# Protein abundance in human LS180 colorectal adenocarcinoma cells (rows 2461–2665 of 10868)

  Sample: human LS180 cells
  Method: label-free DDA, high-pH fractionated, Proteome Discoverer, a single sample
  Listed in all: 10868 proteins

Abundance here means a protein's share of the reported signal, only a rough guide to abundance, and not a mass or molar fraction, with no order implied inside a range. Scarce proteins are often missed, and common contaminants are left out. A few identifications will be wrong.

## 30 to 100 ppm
{"symbol": "AACS", "protein name": "Acetoacetyl-CoA synthetase"}
{"symbol": "ABCC1", "protein name": "Multidrug resistance-associated protein 1"}
{"symbol": "AGMAT", "protein name": "Guanidino acid hydrolase, mitochondrial"}
{"symbol": "ALG5", "protein name": "Dolichyl-phosphate beta-glucosyltransferase"}
{"symbol": "ANXA6", "protein name": "Annexin A6"}
{"symbol": "ARFGAP1", "protein name": "ADP-ribosylation factor GTPase-activating protein 1"}
{"symbol": "ARFIP2", "protein name": "Arfaptin-2"}
{"symbol": "ARHGEF7", "protein name": "Rho guanine nucleotide exchange factor 7"}
{"symbol": "ARID1B", "protein name": "AT-rich interactive domain-containing protein 1B"}
{"symbol": "ARID2", "protein name": "AT-rich interactive domain-containing protein 2"}
{"symbol": "ASH2L", "protein name": "Set1/Ash2 histone methyltransferase complex subunit ASH2"}
{"symbol": "ASXL1", "protein name": "Polycomb group protein ASXL1"}
{"symbol": "ATG16L1", "protein name": "Autophagy-related protein 16-1"}
{"symbol": "ATG3", "protein name": "Ubiquitin-like-conjugating enzyme ATG3"}
{"symbol": "ATM", "protein name": "Serine-protein kinase ATM"}
{"symbol": "ATP2B4", "protein name": "Plasma membrane calcium-transporting ATPase 4"}
{"symbol": "ATP5IF1", "protein name": "ATPase inhibitor, mitochondrial"}
{"symbol": "ATP6V1C1", "protein name": "V-type proton ATPase subunit C 1"}
{"symbol": "ATRIP", "protein name": "ATR-interacting protein"}
{"symbol": "BRCC3", "protein name": "Lys-63-specific deubiquitinase BRCC36"}
{"symbol": "CARHSP1", "protein name": "Calcium-regulated heat-stable protein 1"}
{"symbol": "CASP4", "protein name": "Caspase-4"}
{"symbol": "CASP8", "protein name": "Caspase-8"}
{"symbol": "CBFB", "protein name": "Core-binding factor subunit beta"}
{"symbol": "CBX5", "protein name": "Chromobox protein homolog 5"}
{"symbol": "CBX8", "protein name": "Chromobox protein homolog 8"}
{"symbol": "CCZ1B", "protein name": "Vacuolar fusion protein CCZ1 homolog B"}
{"symbol": "CD2BP2", "protein name": "CD2 antigen cytoplasmic tail-binding protein 2"}
{"symbol": "CD46", "protein name": "Membrane cofactor protein"}
{"symbol": "CD59", "protein name": "CD59 glycoprotein"}
{"symbol": "CENPV", "protein name": "Centromere protein V"}
{"symbol": "CEP170", "protein name": "Centrosomal protein of 170 kDa"}
{"symbol": "CGN", "protein name": "Cingulin"}
{"symbol": "CHAF1B", "protein name": "Chromatin assembly factor 1 subunit B"}
{"symbol": "CHAMP1", "protein name": "Chromosome alignment-maintaining phosphoprotein 1"}
{"symbol": "CHID1", "protein name": "Chitinase domain-containing protein 1"}
{"symbol": "CHMP4A", "protein name": "Charged multivesicular body protein 4a"}
{"symbol": "CIRBP", "protein name": "Cold-inducible RNA-binding protein"}
{"symbol": "CIT", "protein name": "Citron Rho-interacting kinase"}
{"symbol": "CLCC1", "protein name": "Chloride channel CLIC-like protein 1"}
{"symbol": "CLIP2", "protein name": "CAP-Gly domain-containing linker protein 2"}
{"symbol": "CMTR1", "protein name": "Cap-specific mRNA (nucleoside-2'-O-)-methyltransferase 1"}
{"symbol": "CNN3", "protein name": "Calponin-3"}
{"symbol": "CNOT3", "protein name": "CCR4-NOT transcription complex subunit 3"}
{"symbol": "CNPY3", "protein name": "Protein canopy homolog 3"}
{"symbol": "COPZ1", "protein name": "Coatomer subunit zeta-1"}
{"symbol": "CRYL1", "protein name": "Lambda-crystallin homolog"}
{"symbol": "DAB2IP", "protein name": "Disabled homolog 2-interacting protein"}
{"symbol": "DBR1", "protein name": "Lariat debranching enzyme"}
{"symbol": "DCK", "protein name": "Deoxycytidine kinase"}
{"symbol": "DCTN4", "protein name": "Dynactin subunit 4"}
{"symbol": "DDX10", "protein name": "Probable ATP-dependent RNA helicase DDX10"}
{"symbol": "DDX31", "protein name": "ATP-dependent DNA helicase DDX31"}
{"symbol": "DDX41", "protein name": "Probable ATP-dependent RNA helicase DDX41"}
{"symbol": "DHODH", "protein name": "Dihydroorotate dehydrogenase (quinone), mitochondrial"}
{"symbol": "DHX57", "protein name": "Putative ATP-dependent RNA helicase DHX57"}
{"symbol": "DHX8", "protein name": "ATP-dependent RNA helicase DHX8"}
{"symbol": "DNAJC10", "protein name": "DnaJ homolog subfamily C member 10"}
{"symbol": "DOCK6", "protein name": "Dedicator of cytokinesis protein 6"}
{"symbol": "DPYSL3", "protein name": "Dihydropyrimidinase-related protein 3"}
{"symbol": "DTX3L", "protein name": "E3 ubiquitin-protein ligase DTX3L"}
{"symbol": "EIF1AX", "protein name": "Eukaryotic translation initiation factor 1A, X-chromosomal"}
{"symbol": "EIF2D", "protein name": "Eukaryotic translation initiation factor 2D"}
{"symbol": "EIF4EBP1", "protein name": "Eukaryotic translation initiation factor 4E-binding protein 1"}
{"symbol": "ELAPOR1", "protein name": "Endosome/lysosome-associated apoptosis and autophagy regulator 1"}
{"symbol": "EPHB3", "protein name": "Ephrin type-B receptor 3"}
{"symbol": "EPHX2", "protein name": "Bifunctional epoxide hydrolase 2"}
{"symbol": "ERCC6L", "protein name": "DNA excision repair protein ERCC-6-like"}
{"symbol": "EXOSC6", "protein name": "Exosome complex component MTR3"}
{"symbol": "EXOSC8", "protein name": "Exosome complex component RRP43"}
{"symbol": "FAM91A1", "protein name": "Protein FAM91A1"}
{"symbol": "FDFT1", "protein name": "Squalene synthase"}
{"symbol": "FN3K", "protein name": "Fructosamine-3-kinase"}
{"symbol": "FRYL", "protein name": "Protein furry homolog-like"}
{"symbol": "GEMIN4", "protein name": "Gem-associated protein 4"}
{"symbol": "GNAI2", "protein name": "Guanine nucleotide-binding protein G(i) subunit alpha-2"}
{"symbol": "GNE", "protein name": "Bifunctional UDP-N-acetylglucosamine 2-epimerase/N-acetylmannosamine kinase"}
{"symbol": "GNG12", "protein name": "Guanine nucleotide-binding protein G(I)/G(S)/G(O) subunit gamma-12"}
{"symbol": "GNL2", "protein name": "Nucleolar GTP-binding protein 2"}
{"symbol": "GNS", "protein name": "N-acetylglucosamine-6-sulfatase"}
{"symbol": "GRN", "protein name": "Progranulin"}
{"symbol": "GUSB", "protein name": "Beta-glucuronidase"}
{"symbol": "HAGH", "protein name": "Hydroxyacylglutathione hydrolase, mitochondrial"}
{"symbol": "HDGFL2", "protein name": "Hepatoma-derived growth factor-related protein 2"}
{"symbol": "HDHD3", "protein name": "Haloacid dehalogenase-like hydrolase domain-containing protein 3"}
{"symbol": "HECTD1", "protein name": "E3 ubiquitin-protein ligase HECTD1"}
{"symbol": "HEXIM1", "protein name": "Protein HEXIM1"}
{"symbol": "HMGN5", "protein name": "High mobility group nucleosome-binding domain-containing protein 5"}
{"symbol": "IQGAP3", "protein name": "Ras GTPase-activating-like protein IQGAP3"}
{"symbol": "IRF2BP1", "protein name": "Interferon regulatory factor 2-binding protein 1"}
{"symbol": "ITGA3", "protein name": "Integrin alpha-3"}
{"symbol": "KHDRBS3", "protein name": "KH domain-containing, RNA-binding, signal transduction-associated protein 3"}
{"symbol": "KIAA1671", "protein name": "Uncharacterized protein KIAA1671"}
{"symbol": "KIF2C", "protein name": "Kinesin-like protein KIF2C"}
{"symbol": "KLC4", "protein name": "Kinesin light chain 4"}
{"symbol": "KLHDC4", "protein name": "Kelch domain-containing protein 4"}
{"symbol": "KMT2A", "protein name": "Histone-lysine N-methyltransferase 2A"}
{"symbol": "KNOP1", "protein name": "Lysine-rich nucleolar protein 1"}
{"symbol": "KRR1", "protein name": "KRR1 small subunit processome component homolog"}
{"symbol": "LARP4", "protein name": "La-related protein 4"}
{"symbol": "LIMS1", "protein name": "LIM and senescent cell antigen-like-containing domain protein 1"}
{"symbol": "LIN7C", "protein name": "Protein lin-7 homolog C"}
{"symbol": "LRRC40", "protein name": "Leucine-rich repeat-containing protein 40"}
{"symbol": "LYPLAL1", "protein name": "Lysophospholipase-like protein 1"}
{"symbol": "MAP1B", "protein name": "Microtubule-associated protein 1B"}
{"symbol": "MAP2K4", "protein name": "Dual specificity mitogen-activated protein kinase kinase 4"}
{"symbol": "MAP3K20", "protein name": "Mitogen-activated protein kinase kinase kinase 20"}
{"symbol": "MAPRE3", "protein name": "Microtubule-associated protein RP/EB family member 3"}
{"symbol": "MARS2", "protein name": "Methionine--tRNA ligase, mitochondrial"}
{"symbol": "MCM3AP", "protein name": "Germinal-center associated nuclear protein"}
{"symbol": "MINK1", "protein name": "Misshapen-like kinase 1"}
{"symbol": "MRPL20", "protein name": "Large ribosomal subunit protein bL20m"}
{"symbol": "MRPS35", "protein name": "Small ribosomal subunit protein mS35"}
{"symbol": "MVD", "protein name": "Diphosphomevalonate decarboxylase"}
{"symbol": "NCAPD3", "protein name": "Condensin-2 complex subunit D3"}
{"symbol": "NCOA7", "protein name": "Nuclear receptor coactivator 7"}
{"symbol": "NDUFA12", "protein name": "NADH dehydrogenase [ubiquinone] 1 alpha subcomplex subunit 12"}
{"symbol": "NDUFA5", "protein name": "NADH dehydrogenase [ubiquinone] 1 alpha subcomplex subunit 5"}
{"symbol": "NDUFB11", "protein name": "NADH dehydrogenase [ubiquinone] 1 beta subcomplex subunit 11, mitochondrial"}
{"symbol": "NDUFB5", "protein name": "NADH dehydrogenase [ubiquinone] 1 beta subcomplex subunit 5, mitochondrial"}
{"symbol": "NDUFS4", "protein name": "NADH dehydrogenase [ubiquinone] iron-sulfur protein 4, mitochondrial"}
{"symbol": "NGDN", "protein name": "Neuroguidin"}
{"symbol": "NHSL3", "protein name": "NHS-like protein 3"}
{"symbol": "NOP16", "protein name": "Nucleolar protein 16"}
{"symbol": "NT5C", "protein name": "5'(3')-deoxyribonucleotidase, cytosolic type"}
{"symbol": "NT5C3A", "protein name": "Cytosolic 5'-nucleotidase 3A"}
{"symbol": "OGFOD1", "protein name": "Prolyl 3-hydroxylase OGFOD1"}
{"symbol": "OGFR", "protein name": "Opioid growth factor receptor"}
{"symbol": "PAAF1", "protein name": "Proteasomal ATPase-associated factor 1"}
{"symbol": "PALLD", "protein name": "Palladin"}
{"symbol": "PCF11", "protein name": "Pre-mRNA cleavage complex 2 protein Pcf11"}
{"symbol": "PCNT", "protein name": "Pericentrin"}
{"symbol": "PCYT1A", "protein name": "Choline-phosphate cytidylyltransferase A"}
{"symbol": "PDXP", "protein name": "Chronophin"}
{"symbol": "PEX1", "protein name": "Peroxisomal ATPase PEX1"}
{"symbol": "PICALM", "protein name": "Phosphatidylinositol-binding clathrin assembly protein"}
{"symbol": "PLEKHA7", "protein name": "Pleckstrin homology domain-containing family A member 7"}
{"symbol": "PM20D2", "protein name": "Xaa-Arg dipeptidase"}
{"symbol": "PPAN", "protein name": "Suppressor of SWI4 1 homolog"}
{"symbol": "PPIL3", "protein name": "Peptidyl-prolyl cis-trans isomerase-like 3"}
{"symbol": "PPP4R3A", "protein name": "Serine/threonine-protein phosphatase 4 regulatory subunit 3A"}
{"symbol": "PPWD1", "protein name": "Peptidylprolyl isomerase domain and WD repeat-containing protein 1"}
{"symbol": "PSPH", "protein name": "Phosphoserine phosphatase"}
{"symbol": "PTK7", "protein name": "Inactive tyrosine-protein kinase 7"}
{"symbol": "PTPRK", "protein name": "Receptor-type tyrosine-protein phosphatase kappa"}
{"symbol": "QTRT2", "protein name": "Queuine tRNA-ribosyltransferase accessory subunit 2"}
{"symbol": "RAB13", "protein name": "Ras-related protein Rab-13"}
{"symbol": "RAP1B", "protein name": "Ras-related protein Rap-1b"}
{"symbol": "RBM33", "protein name": "RNA-binding protein 33"}
{"symbol": "RCL1", "protein name": "RNA 3'-terminal phosphate cyclase-like protein"}
{"symbol": "RDH13", "protein name": "Retinol dehydrogenase 13"}
{"symbol": "REXO2", "protein name": "Oligoribonuclease, mitochondrial"}
{"symbol": "RMDN3", "protein name": "Regulator of microtubule dynamics protein 3"}
{"symbol": "RNMT", "protein name": "mRNA cap guanine-N(7) methyltransferase"}
{"symbol": "RPL7L1", "protein name": "Ribosomal protein uL30-like"}
{"symbol": "RPTOR", "protein name": "Regulatory-associated protein of mTOR"}
{"symbol": "RREB1", "protein name": "Ras-responsive element-binding protein 1"}
{"symbol": "RRP15", "protein name": "RRP15-like protein"}
{"symbol": "SASS6", "protein name": "Spindle assembly abnormal protein 6 homolog"}
{"symbol": "SF3B4", "protein name": "Splicing factor 3B subunit 4"}
{"symbol": "SFSWAP", "protein name": "Splicing factor, suppressor of white-apricot homolog"}
{"symbol": "SHPK", "protein name": "Sedoheptulokinase"}
{"symbol": "SIGIRR", "protein name": "Single Ig IL-1-related receptor"}
{"symbol": "SLC29A1", "protein name": "Equilibrative nucleoside transporter 1"}
{"symbol": "SLMAP", "protein name": "Sarcolemmal membrane-associated protein"}
{"symbol": "SMARCA2", "protein name": "SWI/SNF-related matrix-associated actin-dependent regulator of chromatin subfamily A member 2"}
{"symbol": "SOS1", "protein name": "Son of sevenless homolog 1"}
{"symbol": "SRC", "protein name": "Proto-oncogene tyrosine-protein kinase Src"}
{"symbol": "SSBP1", "protein name": "Single-stranded DNA-binding protein, mitochondrial"}
{"symbol": "SSH3", "protein name": "Protein phosphatase Slingshot homolog 3"}
{"symbol": "STIM1", "protein name": "Stromal interaction molecule 1"}
{"symbol": "STMN3", "protein name": "Stathmin-3"}
{"symbol": "STRN3", "protein name": "Striatin-3"}
{"symbol": "STX5", "protein name": "Syntaxin-5"}
{"symbol": "SUN1", "protein name": "SUN domain-containing protein 1"}
{"symbol": "SUN2", "protein name": "SUN domain-containing protein 2"}
{"symbol": "SYPL1", "protein name": "Synaptophysin-like protein 1"}
{"symbol": "SZT2", "protein name": "KICSTOR complex protein SZT2"}
{"symbol": "TAPBP", "protein name": "Tapasin"}
{"symbol": "TASOR", "protein name": "Protein TASOR"}
{"symbol": "TEX10", "protein name": "Testis-expressed protein 10"}
{"symbol": "THYN1", "protein name": "Thymocyte nuclear protein 1"}
{"symbol": "TIMM8A", "protein name": "Mitochondrial import inner membrane translocase subunit Tim8 A"}
{"symbol": "TOE1", "protein name": "Target of EGR1 protein 1"}
{"symbol": "TOP2A", "protein name": "DNA topoisomerase 2-alpha"}
{"symbol": "TOR1AIP2", "protein name": "Torsin-1A-interacting protein 2"}
{"symbol": "TPD52L1", "protein name": "Tumor protein D53"}
{"symbol": "TRMT1", "protein name": "tRNA (guanine(26)-N(2))-dimethyltransferase"}
{"symbol": "TRMT1L", "protein name": "tRNA (guanine(27)-N(2))-dimethyltransferase"}
{"symbol": "TYMS", "protein name": "Thymidylate synthase"}
{"symbol": "UAP1L1", "protein name": "UDP-N-acetylhexosamine pyrophosphorylase-like protein 1"}
{"symbol": "UBE2V1", "protein name": "Ubiquitin-conjugating enzyme E2 variant 1"}
{"symbol": "UBLCP1", "protein name": "Ubiquitin-like domain-containing CTD phosphatase 1"}
{"symbol": "UBXN7", "protein name": "UBX domain-containing protein 7"}
{"symbol": "UFSP2", "protein name": "Ufm1-specific protease 2"}
{"symbol": "UQCRB", "protein name": "Cytochrome b-c1 complex subunit 7"}
{"symbol": "USP8", "protein name": "Ubiquitin carboxyl-terminal hydrolase 8"}
{"symbol": "VRK1", "protein name": "Serine/threonine-protein kinase VRK1"}
{"symbol": "WDR18", "protein name": "WD repeat-containing protein 18"}
{"symbol": "WDR70", "protein name": "WD repeat-containing protein 70"}
{"symbol": "WFS1", "protein name": "Wolframin"}
{"symbol": "YAP1", "protein name": "Transcriptional coactivator YAP1"}
{"symbol": "ZCCHC8", "protein name": "Zinc finger CCHC domain-containing protein 8"}
{"symbol": "ZMYM3", "protein name": "Zinc finger MYM-type protein 3"}
{"symbol": "ZZEF1", "protein name": "Zinc finger ZZ-type and EF-hand domain-containing protein 1"}